PE 18:1_26:1

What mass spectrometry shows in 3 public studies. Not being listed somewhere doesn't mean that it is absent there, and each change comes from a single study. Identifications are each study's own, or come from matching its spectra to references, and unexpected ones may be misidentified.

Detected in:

* MIA PaCa-2 cells (Homo sapiens)  2 studies
* A549 cells (Homo sapiens)  1 study
* A549 cells (Homo sapiens with Rickettsia parkeri)  1 study
* PANC-1 cells (Homo sapiens)  1 study